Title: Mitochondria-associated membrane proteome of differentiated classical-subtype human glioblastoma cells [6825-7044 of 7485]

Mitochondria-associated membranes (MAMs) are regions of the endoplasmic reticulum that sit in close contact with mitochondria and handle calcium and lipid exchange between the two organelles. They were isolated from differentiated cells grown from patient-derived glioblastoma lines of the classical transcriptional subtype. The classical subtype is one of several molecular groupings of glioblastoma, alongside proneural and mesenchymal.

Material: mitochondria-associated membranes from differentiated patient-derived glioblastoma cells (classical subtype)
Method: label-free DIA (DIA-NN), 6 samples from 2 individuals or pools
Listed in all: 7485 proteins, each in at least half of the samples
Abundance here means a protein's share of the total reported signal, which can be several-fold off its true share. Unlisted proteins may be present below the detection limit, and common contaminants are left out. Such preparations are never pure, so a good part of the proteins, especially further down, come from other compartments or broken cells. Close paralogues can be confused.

6825. RCN3, Reticulocalbin-3 [Q96D15]	2.2 ppm, detected in 3 of 6, annotated in: endoplasmic reticulum
6826. CCDC14, Coiled-coil domain-containing protein 14 [Q49A88]	2.2 ppm, detected in 3 of 6, annotated in: cytoplasm and cytoskeleton
6827. TP53I3, Quinone oxidoreductase PIG3 [Q53FA7]	2.2 ppm
6828. WIPF1, WAS/WASL-interacting protein family member 1 [O43516]	2.2 ppm, detected in 4 of 6, annotated in: cytoplasmic vesicle and cytoplasm
6829. C2orf69, Mitochondrial protein C2orf69 [Q8N8R5]	2.2 ppm, detected in 4 of 6, annotated in: mitochondrion
6830. PPL, Periplakin [O60437]	2.2 ppm, detected in 4 of 6, annotated in: cell junction and desmosome
6831. RUFY3, Protein RUFY3 [Q7L099]	2.2 ppm, detected in 5 of 6, annotated in: cytoplasm and endomembrane system
6832. TFPI, Tissue factor pathway inhibitor [P10646]	2.2 ppm, detected in 4 of 6, annotated in: secreted and microsome membrane
6833. UBXN8, UBX domain-containing protein 8 [O00124]	2.2 ppm, annotated in: endoplasmic reticulum
6834. QRICH1, Transcriptional regulator QRICH1 [Q2TAL8]	2.2 ppm, annotated in: nucleus and cytoplasm
6835. NPAT, Protein NPAT [Q14207]	2.2 ppm, detected in 3 of 6, annotated in: nucleus and cajal body
6836. FCHSD2, F-BAR and double SH3 domains protein 2 [O94868]	2.2 ppm, detected in 4 of 6, annotated in: cytoplasm and cell junction
6837. SEPTIN3, Neuronal-specific septin-3 [Q9UH03]	2.2 ppm, detected in 4 of 6, annotated in: cytoplasm and cytoskeleton
6838. OLFML2B, Olfactomedin-like protein 2B [Q68BL8]	2.2 ppm, detected in 3 of 6, annotated in: secreted
6839. ITGA9, Integrin alpha-9 [Q13797]	2.2 ppm, detected in 3 of 6, annotated in: membrane
6840. LOXL1, Lysyl oxidase homolog 1 [Q08397]	2.2 ppm, detected in 3 of 6, annotated in: secreted and extracellular space
6841. IFIT3, Interferon-induced protein with tetratricopeptide repeats 3 [O14879]	2.2 ppm, detected in 4 of 6, annotated in: cytoplasm and mitochondrion
6842. COMMD10, COMM domain-containing protein 10 [Q9Y6G5]	2.2 ppm, detected in 4 of 6, annotated in: cytoplasm and nucleus
6843. RALGAPA2, Ral GTPase-activating protein subunit alpha-2 [Q2PPJ7]	2.1 ppm, detected in 5 of 6, annotated in: cytoplasm
6844. SESTD1, SEC14 domain and spectrin repeat-containing protein 1 [Q86VW0]	2.1 ppm, detected in 5 of 6
6845. BOK, Bcl-2-related ovarian killer protein [Q9UMX3]	2.1 ppm, detected in 3 of 6, annotated in: mitochondrion and endoplasmic reticulum
6846. PRRT3, Proline-rich transmembrane protein 3 [Q5FWE3]	2.1 ppm, detected in 3 of 6, annotated in: membrane
6847. CNKSR2, Connector enhancer of kinase suppressor of ras 2 [Q8WXI2]	2.1 ppm, detected in 3 of 6, annotated in: cytoplasm and membrane
6848. AP5M1, AP-5 complex subunit mu-1 [Q9H0R1]	2.1 ppm, detected in 5 of 6, annotated in: cytoplasm and cytosol
6849. PDGFC, Platelet-derived growth factor C [Q9NRA1]	2.1 ppm, detected in 4 of 6, annotated in: cytoplasm and cytosol
6850. NFE2L1, Endoplasmic reticulum membrane sensor NFE2L1 [Q14494]	2.1 ppm, detected in 5 of 6, annotated in: endoplasmic reticulum and nucleus
6851. NXT2, NTF2-related export protein 2 [Q9NPJ8]	2.1 ppm, detected in 4 of 6, annotated in: nucleus and cytoplasm
6852. SKA3, Spindle and kinetochore-associated protein 3 [Q8IX90]	2.1 ppm, detected in 3 of 6, annotated in: cytoplasm and cytoskeleton
6853. PXYLP1, 2-phosphoxylose phosphatase 1 [Q8TE99]	2.1 ppm, detected in 4 of 6, annotated in: Golgi
6854. RAD17, Cell cycle checkpoint protein RAD17 [O75943]	2.1 ppm, detected in 4 of 6, annotated in: nucleus and chromosome
6855. PDGFRA, Platelet-derived growth factor receptor alpha [P16234]	2.1 ppm, detected in 3 of 6, annotated in: cell membrane and cell projection
6856. DCAF8, DDB1- and CUL4-associated factor 8 [Q5TAQ9]	2.1 ppm, detected in 5 of 6, annotated in: nucleus and cytoplasm
6857. RFXAP, Regulatory factor X-associated protein [O00287]	2.1 ppm, detected in 4 of 6, annotated in: nucleus
6858. TMEM51, Transmembrane protein 51 [Q9NW97]	2.1 ppm, detected in 5 of 6, annotated in: membrane
6859. MDFIC, MyoD family inhibitor domain-containing protein [Q9P1T7]	2.1 ppm, detected in 5 of 6, annotated in: nucleus and nucleolus
6860. DOP1B, Protein DOP1B [Q9Y3R5]	2.1 ppm, detected in 5 of 6, annotated in: early endosome membrane and Golgi
6861. MOSPD3, Motile sperm domain-containing protein 3 [O75425]	2.1 ppm, detected in 4 of 6, annotated in: membrane
6862. RPUSD2, Pseudouridylate synthase RPUSD2 [Q8IZ73]	2.1 ppm, detected in 3 of 6
6863. ZNF35, Zinc finger protein 35 [P13682]	2.1 ppm, detected in 4 of 6, annotated in: nucleus
6864. POLE3, DNA polymerase epsilon subunit 3 [Q9NRF9]	2.1 ppm, detected in 5 of 6, annotated in: nucleus
6865. CEP152, Centrosomal protein of 152 kDa [O94986]	2.1 ppm, detected in 3 of 6, annotated in: cytoplasm and cytoskeleton
6866. CDR2, Cerebellar degeneration-related protein 2 [Q01850]	2.1 ppm, detected in 3 of 6
6867. TMTC4, Protein O-mannosyl-transferase TMTC4 [Q5T4D3]	2.1 ppm, detected in 3 of 6, annotated in: membrane and endoplasmic reticulum
6868. ABCC10, ATP-binding cassette sub-family C member 10 [Q5T3U5]	2.1 ppm, detected in 5 of 6, annotated in: cell membrane and basolateral cell membrane
6869. S100A4, Protein S100-A4 [P26447]	2.1 ppm, detected in 3 of 6, annotated in: secreted and nucleus
6870. L1RE1, LINE-1 retrotransposable element ORF1 protein [Q9UN81]	2.1 ppm, detected in 3 of 6, annotated in: nucleus and nucleolus
6871. ARHGEF10, Rho guanine nucleotide exchange factor 10 [O15013]	2.1 ppm, detected in 3 of 6
6872. SERPINB8, Serpin B8 [P50452]	2.1 ppm, annotated in: cytoplasm
6873. KLHL15, Kelch-like protein 15 [Q96M94]	2.1 ppm, detected in 3 of 6, annotated in: nucleus
6874. CDC34, Ubiquitin-conjugating enzyme E2 R1 [P49427]	2.1 ppm, detected in 4 of 6, annotated in: cytoplasm and nucleus
6875. CNOT6L, CCR4-NOT transcription complex subunit 6-like [Q96LI5]	2.1 ppm, detected in 4 of 6, annotated in: cytoplasm and nucleus
6876. SLC35C2, Solute carrier family 35 member C2 [Q9NQQ7]	2.1 ppm, detected in 4 of 6, annotated in: Golgi and endoplasmic reticulum
6877. MAOA, Amine oxidase [flavin-containing] A [P21397]	2.1 ppm, detected in 3 of 6, annotated in: mitochondrion
6878. BLVRB, Flavin reductase (NADPH) [P30043]	2.1 ppm, detected in 5 of 6, annotated in: cytoplasm
6879. LDB1, LIM domain-binding protein 1 [Q86U70]	2.1 ppm, annotated in: nucleus
6880. TOM1L1, TOM1-like protein 1 [O75674]	2.1 ppm, detected in 3 of 6, annotated in: Golgi and endosome membrane
6881. ATP7B, Copper-transporting ATPase 2 [P35670]	2 ppm, detected in 5 of 6, annotated in: Golgi and late endosome
6882. CEP85, Centrosomal protein of 85 kDa [Q6P2H3]	2 ppm, detected in 4 of 6, annotated in: cytoplasm and cytoskeleton
6883. ZNF121, Zinc finger protein 121 [P58317]	2 ppm, annotated in: nucleus
6884. IFI30, Gamma-interferon-inducible lysosomal thiol reductase [P13284]	2 ppm, detected in 5 of 6, annotated in: secreted and lysosome
6885. TNFAIP1, BTB/POZ domain-containing adapter for CUL3-mediated RhoA degradation protein 2 [Q13829]	2 ppm, annotated in: cytoplasm and nucleus
6886. ZBTB7B, Zinc finger and BTB domain-containing protein 7B [O15156]	2 ppm, detected in 4 of 6, annotated in: nucleus
6887. RAB7B, Ras-related protein Rab-7b [Q96AH8]	2 ppm, detected in 3 of 6, annotated in: late endosome and lysosome
6888. BIRC2, Baculoviral IAP repeat-containing protein 2 [Q13490]	2 ppm, detected in 5 of 6, annotated in: cytoplasm and nucleus
6889. SLC25A37, Mitoferrin-1 [Q9NYZ2]	2 ppm, detected in 4 of 6, annotated in: mitochondrion
6890. IFRD2, Interferon-related developmental regulator 2 [Q12894]	2 ppm, detected in 5 of 6
6891. ZDHHC24, Probable palmitoyltransferase ZDHHC24 [Q6UX98]	2 ppm, detected in 5 of 6, annotated in: membrane
6892. CHMP4A, Charged multivesicular body protein 4a [Q9BY43]	2 ppm, detected in 3 of 6, annotated in: cytoplasmic vesicle membrane and late endosome membrane
6893. ASH1L, Histone-lysine N-methyltransferase ASH1L [Q9NR48]	2 ppm, detected in 5 of 6, annotated in: nucleus and cell junction
6894. RNF31, E3 ubiquitin-protein ligase RNF31 [Q96EP0]	2 ppm, detected in 5 of 6, annotated in: cytoplasm
6895. MANSC1, MANSC domain-containing protein 1 [Q9H8J5]	2 ppm, detected in 3 of 6, annotated in: membrane
6896. RTL8C, Retrotransposon Gag-like protein 8C [A6ZKI3]	2 ppm, detected in 4 of 6
6897. ZNF432, Zinc finger protein 432 [O94892]	2 ppm, detected in 4 of 6, annotated in: nucleus
6898. HOMER1, Homer protein homolog 1 [Q86YM7]	2 ppm, detected in 4 of 6, annotated in: cytoplasm and postsynaptic density
6899. ZNF709, Zinc finger protein 709 [Q8N972]	2 ppm, detected in 3 of 6, annotated in: nucleus
6900. BLZF1, Golgin-45 [Q9H2G9]	2 ppm, detected in 3 of 6, annotated in: Golgi and nucleus
6901. TMEM186, Transmembrane protein 186 [Q96B77]	2 ppm, detected in 3 of 6, annotated in: mitochondrion
6902. PLA2G4C, Cytosolic phospholipase A2 gamma [Q9UP65]	2 ppm, detected in 3 of 6, annotated in: cell membrane and endoplasmic reticulum
6903. TEDC1, Tubulin epsilon and delta complex protein 1 [Q86SX3]	2 ppm, detected in 4 of 6, annotated in: cell projection and cilium
6904. SPOP, Speckle-type POZ protein [O43791]	2 ppm, detected in 4 of 6, annotated in: nucleus and cytoplasm
6905. PLEKHO1, Pleckstrin homology domain-containing family O member 1 [Q53GL0]	2 ppm, detected in 3 of 6, annotated in: cell membrane and nucleus
6906. ALAD, Delta-aminolevulinic acid dehydratase [P13716]	2 ppm, detected in 4 of 6, annotated in: cytoplasm and cytosol
6907. RBM4B, RNA-binding protein 4B [Q9BQ04]	2 ppm, annotated in: nucleus and nucleolus
6908. CEBPD, CCAAT/enhancer-binding protein delta [P49716]	2 ppm, detected in 4 of 6, annotated in: nucleus
6909. MLX, Max-like protein X [Q9UH92]	2 ppm, detected in 3 of 6, annotated in: cytoplasm and nucleus
6910. ARRB1, Beta-arrestin-1 [P49407]	2 ppm, detected in 3 of 6, annotated in: cytoplasm and nucleus
6911. E2F3, Transcription factor E2F3 [O00716]	1.9 ppm, detected in 4 of 6, annotated in: nucleus
6912. MAGEC1, Melanoma-associated antigen C1 [O60732]	1.9 ppm, detected in 3 of 6, annotated in: cytoplasm
6913. APOL6, Apolipoprotein L6 [Q9BWW8]	1.9 ppm, detected in 3 of 6, annotated in: cytoplasm
6914. ZGPAT, Zinc finger CCCH-type with G patch domain-containing protein [Q8N5A5]	1.9 ppm, detected in 3 of 6, annotated in: nucleus
6915. TCTN1, Tectonic-1 [Q2MV58]	1.9 ppm, detected in 5 of 6, annotated in: cytoplasm and cytoskeleton
6916. TCF3, Transcription factor E2-alpha [P15923]	1.9 ppm, detected in 3 of 6, annotated in: nucleus
6917. CEP95, Centrosomal protein of 95 kDa [Q96GE4]	1.9 ppm, detected in 4 of 6, annotated in: cytoplasm and cytoskeleton
6918. WDR44, WD repeat-containing protein 44 [Q5JSH3]	1.9 ppm, annotated in: cytoplasm and cytosol
6919. TRPT1, tRNA 2'-phosphotransferase 1 [Q86TN4]	1.9 ppm, detected in 5 of 6
6920. NEK1, Serine/threonine-protein kinase Nek1 [Q96PY6]	1.9 ppm, detected in 4 of 6, annotated in: nucleus and cytoplasm
6921. ARMCX4, Armadillo repeat-containing X-linked protein 4 [Q5H9R4]	1.9 ppm, detected in 5 of 6, annotated in: membrane
6922. SP2, Transcription factor Sp2 [Q02086]	1.9 ppm, detected in 3 of 6, annotated in: nucleus
6923. LZTR1, Leucine-zipper-like transcriptional regulator 1 [Q8N653]	1.9 ppm, detected in 3 of 6, annotated in: endomembrane system and recycling endosome
6924. NOCT, Nocturnin [Q9UK39]	1.9 ppm, detected in 3 of 6, annotated in: cytoplasm and nucleus
6925. SLC16A7, Monocarboxylate transporter 2 [O60669]	1.9 ppm, detected in 3 of 6, annotated in: cell membrane and basolateral cell membrane
6926. GXYLT2, Glucoside xylosyltransferase 2 [A0PJZ3]	1.9 ppm, detected in 3 of 6, annotated in: membrane
6927. TRMT2A, tRNA (uracil-5-)-methyltransferase homolog A [Q8IZ69]	1.9 ppm, detected in 4 of 6, annotated in: cytoplasm and cytosol
6928. CAMK4, Calcium/calmodulin-dependent protein kinase type IV [Q16566]	1.9 ppm, detected in 3 of 6, annotated in: cytoplasm and nucleus
6929. CCDC28A, Coiled-coil domain-containing protein 28A [Q8IWP9]	1.9 ppm, detected in 5 of 6
6930. AOC1, Diamine oxidase [copper-containing] [P19801]	1.9 ppm, detected in 4 of 6, annotated in: secreted and extracellular space
6931. GABARAP/GABARAPL1, Gamma-aminobutyric acid receptor-associated protein [O95166]	1.9 ppm, detected in 3 of 6, annotated in: cytoplasmic vesicle and autophagosome membrane
6932. SHROOM2, Protein Shroom2 [Q13796]	1.9 ppm, detected in 4 of 6, annotated in: apical cell membrane and cell junction
6933. ARPIN, Arpin [Q7Z6K5]	1.9 ppm, annotated in: cell projection and lamellipodium
6934. CEP57, Centrosomal protein of 57 kDa [Q86XR8]	1.9 ppm, detected in 4 of 6, annotated in: nucleus and cytoplasm
6935. RPP25L, Ribonuclease P protein subunit p25-like protein [Q8N5L8]	1.9 ppm, annotated in: nucleus
6936. SIRT2, NAD-dependent protein deacetylase sirtuin-2 [Q8IXJ6]	1.9 ppm, annotated in: nucleus and cytoplasm
6937. C3orf33, Protein C3orf33 [Q6P1S2]	1.9 ppm, detected in 3 of 6, annotated in: membrane and secreted
6938. CCNA2, Cyclin-A2 [P20248]	1.9 ppm, detected in 4 of 6, annotated in: nucleus and cytoplasm
6939. PHPT1, 14 kDa phosphohistidine phosphatase [Q9NRX4]	1.9 ppm, detected in 4 of 6, annotated in: cytoplasm
6940. LRRC15, Leucine-rich repeat-containing protein 15 [Q8TF66]	1.9 ppm, detected in 3 of 6, annotated in: cell membrane
6941. FNTA, Protein farnesyltransferase/geranylgeranyltransferase type-1 subunit alpha [P49354]	1.9 ppm, detected in 5 of 6
6942. OARD1, ADP-ribose glycohydrolase OARD1 [Q9Y530]	1.9 ppm, detected in 5 of 6, annotated in: nucleus and nucleoplasm
6943. PRKAR2B, cAMP-dependent protein kinase type II-beta regulatory subunit [P31323]	1.9 ppm, detected in 3 of 6, annotated in: cytoplasm and cell membrane
6944. PSTPIP2, Proline-serine-threonine phosphatase-interacting protein 2 [Q9H939]	1.9 ppm, detected in 3 of 6, annotated in: cytoplasm and membrane
6945. CASP3, Caspase-3 [P42574]	1.8 ppm, annotated in: cytoplasm
6946. IPO11, Importin-11 [Q9UI26]	1.8 ppm, annotated in: cytoplasm and nucleus
6947. PLP1, Myelin proteolipid protein [P60201]	1.8 ppm, detected in 3 of 6, annotated in: cell membrane and myelin membrane
6948. RNASEL, 2-5A-dependent ribonuclease [Q05823]	1.8 ppm, detected in 5 of 6, annotated in: cytoplasm and mitochondrion
6949. UQCC5, Ubiquinol-cytochrome c reductase complex assembly factor 5 [Q8WVI0]	1.8 ppm, detected in 4 of 6, annotated in: mitochondrion
6950. KTI12, Protein KTI12 homolog [Q96EK9]	1.8 ppm, detected in 5 of 6
6951. WDR24, GATOR2 complex protein WDR24 [Q96S15]	1.8 ppm, detected in 5 of 6, annotated in: lysosome
6952. TNFRSF19, Tumor necrosis factor receptor superfamily member 19 [Q9NS68]	1.8 ppm, detected in 4 of 6, annotated in: membrane
6953. LMF1, Lipase maturation factor 1 [Q96S06]	1.8 ppm, detected in 3 of 6, annotated in: endoplasmic reticulum
6954. ABHD18, Protein ABHD18 [Q0P651]	1.8 ppm, detected in 3 of 6, annotated in: secreted
6955. TIGAR, Fructose-2,6-bisphosphatase TIGAR [Q9NQ88]	1.8 ppm, annotated in: cytoplasm and nucleus
6956. PRKAB1, 5'-AMP-activated protein kinase subunit beta-1 [Q9Y478]	1.8 ppm
6957. CD33, Myeloid cell surface antigen CD33 [P20138]	1.8 ppm, detected in 4 of 6, annotated in: cell membrane and peroxisome
6958. NFX1, Transcriptional repressor NF-X1 [Q12986]	1.8 ppm, detected in 4 of 6, annotated in: nucleus
6959. UTP23, rRNA-processing protein UTP23 homolog [Q9BRU9]	1.8 ppm, detected in 5 of 6, annotated in: nucleus and nucleolus
6960. SMO, Protein smoothened [Q99835]	1.8 ppm, detected in 5 of 6, annotated in: cell membrane and cell projection
6961. RBAK, RB-associated KRAB zinc finger protein [Q9NYW8]	1.8 ppm, annotated in: nucleus
6962. FOXO1, Forkhead box protein O1 [Q12778]	1.8 ppm, detected in 4 of 6, annotated in: cytoplasm and nucleus
6963. ZSCAN25, Zinc finger and SCAN domain-containing protein 25 [Q6NSZ9]	1.8 ppm, detected in 5 of 6, annotated in: nucleus
6964. UCHL3, Ubiquitin carboxyl-terminal hydrolase isozyme L3 [P15374]	1.8 ppm, detected in 4 of 6, annotated in: cytoplasm
6965. BST1, ADP-ribosyl cyclase/cyclic ADP-ribose hydrolase 2 [Q10588]	1.8 ppm, detected in 3 of 6, annotated in: cell membrane
6966. AP5B1, AP-5 complex subunit beta-1 [Q2VPB7]	1.8 ppm, detected in 5 of 6
6967. SEC14L2, SEC14-like protein 2 [O76054]	1.8 ppm, detected in 3 of 6, annotated in: cytoplasm and nucleus
6968. TRAF3IP2, E3 ubiquitin ligase TRAF3IP2 [O43734]	1.8 ppm, detected in 5 of 6
6969. TADA2A, Transcriptional adapter 2-alpha [O75478]	1.8 ppm, detected in 5 of 6, annotated in: nucleus and chromosome
6970. GATA6, Transcription factor GATA-6 [Q92908]	1.8 ppm, detected in 3 of 6, annotated in: nucleus
6971. PIKFYVE, 1-phosphatidylinositol 3-phosphate 5-kinase [Q9Y2I7]	1.8 ppm, detected in 3 of 6, annotated in: endosome membrane and early endosome membrane
6972. TRIM47, E3 ubiquitin-protein ligase TRIM47 [Q96LD4]	1.8 ppm, detected in 4 of 6, annotated in: cytoplasm and nucleus
6973. SLC4A11, Solute carrier family 4 member 11 [Q8NBS3]	1.8 ppm, detected in 3 of 6, annotated in: cell membrane and basolateral cell membrane
6974. UBE2V2, Ubiquitin-conjugating enzyme E2 variant 2 [Q15819]	1.8 ppm, detected in 4 of 6
6975. SLC9A9, Sodium/hydrogen exchanger 9 [Q8IVB4]	1.8 ppm, detected in 3 of 6, annotated in: late endosome membrane and early endosome membrane
6976. UGT2B10, UDP-glucuronosyltransferase 2B10 [P36537]	1.7 ppm, detected in 4 of 6, annotated in: microsome membrane and endoplasmic reticulum
6977. PFKFB3, 6-phosphofructo-2-kinase/fructose-2,6-bisphosphatase 3 [Q16875]	1.7 ppm, detected in 5 of 6
6978. TNFSF9, Tumor necrosis factor ligand superfamily member 9 [P41273]	1.7 ppm, detected in 3 of 6, annotated in: membrane
6979. CEP97, Centrosomal protein of 97 kDa [Q8IW35]	1.7 ppm, detected in 3 of 6, annotated in: cytoplasm and cytoskeleton
6980. BORCS5, BLOC-1-related complex subunit 5 [Q969J3]	1.7 ppm, annotated in: lysosome
6981. FAH, Fumarylacetoacetase [P16930]	1.7 ppm, detected in 4 of 6
6982. SAMD4A, Protein Smaug homolog 1 [Q9UPU9]	1.7 ppm, detected in 5 of 6, annotated in: cytoplasm and cell projection
6983. VSNL1, Visinin-like protein 1 [P62760]	1.7 ppm, detected in 3 of 6
6984. WDFY3, WD repeat and FYVE domain-containing protein 3 [Q8IZQ1]	1.7 ppm, detected in 5 of 6, annotated in: nucleus and cytoplasm
6985. PCOLCE, Procollagen C-endopeptidase enhancer 1 [Q15113]	1.7 ppm, detected in 3 of 6, annotated in: secreted
6986. IDS, Iduronate 2-sulfatase [P22304]	1.7 ppm, detected in 3 of 6, annotated in: lysosome
6987. INO80B, INO80 complex subunit B [Q9C086]	1.7 ppm, annotated in: nucleus and nucleolus
6988. DLC1, Rho GTPase-activating protein 7 [Q96QB1]	1.7 ppm, detected in 3 of 6, annotated in: cytoplasm and cell junction
6989. BCORL1, BCL-6 corepressor-like protein 1 [Q5H9F3]	1.7 ppm, detected in 4 of 6, annotated in: nucleus
6990. PPP2R5A, Serine/threonine-protein phosphatase 2A 56 kDa regulatory subunit alpha isoform [Q15172]	1.7 ppm, detected in 3 of 6, annotated in: cytoplasm and nucleus
6991. SRD5A3, Polyprenal reductase [Q9H8P0]	1.7 ppm, detected in 3 of 6, annotated in: endoplasmic reticulum
6992. USP12, Ubiquitin carboxyl-terminal hydrolase 12 [O75317]	1.7 ppm, detected in 3 of 6, annotated in: nucleus and cytoplasm
6993. TSPAN10, Tetraspanin-10 [Q9H1Z9]	1.7 ppm, detected in 3 of 6, annotated in: cell membrane
6994. BRMS1, Breast cancer metastasis-suppressor 1 [Q9HCU9]	1.7 ppm, detected in 5 of 6, annotated in: nucleus and cytoplasm
6995. CDH24, Cadherin-24 [Q86UP0]	1.7 ppm, detected in 3 of 6, annotated in: cell membrane
6996. PDE6D, Retinal rod rhodopsin-sensitive cGMP 3',5'-cyclic phosphodiesterase subunit delta [O43924]	1.7 ppm, detected in 5 of 6, annotated in: cytoplasm and cytosol
6997. POLR2G, DNA-directed RNA polymerase II subunit RPB7 [P62487]	1.7 ppm, detected in 5 of 6, annotated in: nucleus
6998. OTUD4, OTU domain-containing protein 4 [Q01804]	1.7 ppm, annotated in: cytoplasm and nucleus
6999. INPP4A, Inositol polyphosphate-4-phosphatase type I A [Q96PE3]	1.7 ppm, annotated in: early endosome membrane and recycling endosome membrane
7000. PDCL, Phosducin-like protein [Q13371]	1.7 ppm, detected in 5 of 6, annotated in: cell projection and cilium
7001. ADGRL3, Adhesion G protein-coupled receptor L3 [Q9HAR2]	1.7 ppm, detected in 3 of 6, annotated in: cell membrane and postsynaptic cell membrane
7002. DPYSL4, Dihydropyrimidinase-related protein 4 [O14531]	1.7 ppm, annotated in: cytoplasm
7003. MGAT5B, Alpha-1,6-mannosylglycoprotein 6-beta-N-acetylglucosaminyltransferase B [Q3V5L5]	1.7 ppm, detected in 3 of 6, annotated in: Golgi
7004. DMWD, Dystrophia myotonica WD repeat-containing protein [Q09019]	1.6 ppm, detected in 3 of 6, annotated in: cytoplasm and nucleus
7005. NDEL1, Nuclear distribution protein nudE-like 1 [Q9GZM8]	1.6 ppm, detected in 5 of 6, annotated in: cytoplasm and cytoskeleton
7006. CBX4, E3 SUMO-protein ligase CBX4 [O00257]	1.6 ppm, annotated in: nucleus
7007. TRIM41, E3 ubiquitin-protein ligase TRIM41 [Q8WV44]	1.6 ppm, detected in 4 of 6, annotated in: cytoplasm and nucleus
7008. PROSER2, Proline and serine-rich protein 2 [Q86WR7]	1.6 ppm, detected in 3 of 6
7009. SHROOM1, Protein Shroom1 [Q2M3G4]	1.6 ppm, detected in 3 of 6, annotated in: cytoplasm and cytoskeleton
7010. CALCOCO1, Calcium-binding and coiled-coil domain-containing protein 1 [Q9P1Z2]	1.6 ppm, detected in 4 of 6, annotated in: cytoplasm and nucleus
7011. CDK4, Cyclin-dependent kinase 4 [P11802]	1.6 ppm, detected in 3 of 6, annotated in: cytoplasm and nucleus
7012. DVL1, Segment polarity protein dishevelled homolog DVL-1 [O14640]	1.6 ppm, detected in 5 of 6, annotated in: cell membrane and cytoplasm
7013. NTN1, Netrin-1 [O95631]	1.6 ppm, detected in 4 of 6, annotated in: secreted and cytoplasm
7014. TCHP, Trichoplein keratin filament-binding protein [Q9BT92]	1.6 ppm, detected in 4 of 6, annotated in: cytoplasm and cytoskeleton
7015. IRF9, Interferon regulatory factor 9 [Q00978]	1.6 ppm, detected in 4 of 6, annotated in: cytoplasm and nucleus
7016. APBB1, Amyloid beta precursor protein binding family B member 1 [O00213]	1.6 ppm, detected in 4 of 6, annotated in: cell membrane and cytoplasm
7017. RIPK2, Receptor-interacting serine/threonine-protein kinase 2 [O43353]	1.6 ppm, detected in 5 of 6, annotated in: cytoplasm and cell membrane
7018. SLC30A4, Probable proton-coupled zinc antiporter SLC30A4 [O14863]	1.6 ppm, detected in 5 of 6, annotated in: endosome membrane and late endosome membrane
7019. SLC29A2, Equilibrative nucleoside transporter 2 [Q14542]	1.6 ppm, detected in 3 of 6, annotated in: apical cell membrane and basolateral cell membrane
7020. INO80C, INO80 complex subunit C [Q6PI98]	1.6 ppm, annotated in: nucleus
7021. TMEM17, Transmembrane protein 17 [Q86X19]	1.6 ppm, annotated in: cell projection and cilium membrane
7022. CIAO2A, Cytosolic iron-sulfur assembly component 2A [Q9H5X1]	1.6 ppm, detected in 5 of 6, annotated in: cytoplasm
7023. NXN, Nucleoredoxin [Q6DKJ4]	1.6 ppm, detected in 3 of 6, annotated in: cytoplasm and cytosol
7024. HSF1, Heat shock factor protein 1 [Q00613]	1.6 ppm, detected in 3 of 6, annotated in: nucleus and cytoplasm
7025. SAV1, Protein salvador homolog 1 [Q9H4B6]	1.6 ppm, detected in 4 of 6, annotated in: nucleus and cytoplasm
7026. RNF14, E3 ubiquitin-protein ligase RNF14 [Q9UBS8]	1.6 ppm, detected in 4 of 6, annotated in: cytoplasm and nucleus
7027. NKTR, NK-tumor recognition protein [P30414]	1.6 ppm, detected in 3 of 6, annotated in: cell membrane
7028. UAP1L1, UDP-N-acetylhexosamine pyrophosphorylase-like protein 1 [Q3KQV9]	1.6 ppm, detected in 5 of 6
7029. BCL2, Apoptosis regulator Bcl-2 [P10415]	1.6 ppm, detected in 3 of 6, annotated in: mitochondrion and nucleus
7030. GPC2, Glypican-2 [Q8N158]	1.6 ppm, detected in 3 of 6, annotated in: cell membrane and secreted
7031. ADGRL2, Adhesion G protein-coupled receptor L2 [O95490]	1.6 ppm, detected in 3 of 6, annotated in: postsynaptic cell membrane
7032. SOCS6, Suppressor of cytokine signaling 6 [O14544]	1.6 ppm, detected in 3 of 6
7033. ZBTB1, Zinc finger and BTB domain-containing protein 1 [Q9Y2K1]	1.6 ppm, detected in 4 of 6, annotated in: nucleus and nucleoplasm
7034. RC3H1, Roquin-1 [Q5TC82]	1.6 ppm, detected in 3 of 6, annotated in: cytoplasm and p-body
7035. APBA3, Amyloid-beta A4 precursor protein-binding family A member 3 [O96018]	1.6 ppm, detected in 5 of 6, annotated in: cytoplasm and perinuclear region
7036. SLC25A18, Mitochondrial glutamate carrier 2 [Q9H1K4]	1.6 ppm, detected in 4 of 6, annotated in: mitochondrion
7037. ETNK1, Ethanolamine kinase 1 [Q9HBU6]	1.6 ppm, detected in 3 of 6, annotated in: cytoplasm
7038. SPINDOC, Spindlin interactor and repressor of chromatin-binding protein [Q9BUA3]	1.6 ppm, detected in 3 of 6, annotated in: nucleus and chromosome
7039. TMEM175, Endosomal/lysosomal proton channel TMEM175 [Q9BSA9]	1.6 ppm, annotated in: endosome membrane and lysosome
7040. SUGCT, Succinyl-CoA:glutarate CoA-transferase [Q9HAC7]	1.6 ppm, detected in 3 of 6, annotated in: mitochondrion
7041. AFTPH, Aftiphilin [Q6ULP2]	1.6 ppm, detected in 3 of 6, annotated in: cytoplasm and perinuclear region
7042. TTYH1, Protein tweety homolog 1 [Q9H313]	1.6 ppm, detected in 3 of 6, annotated in: cell membrane
7043. CYP4V2, Cytochrome P450 4V2 [Q6ZWL3]	1.5 ppm, detected in 5 of 6, annotated in: endoplasmic reticulum
7044. CDR2L, Cerebellar degeneration-related protein 2-like [Q86X02]	1.5 ppm, detected in 3 of 6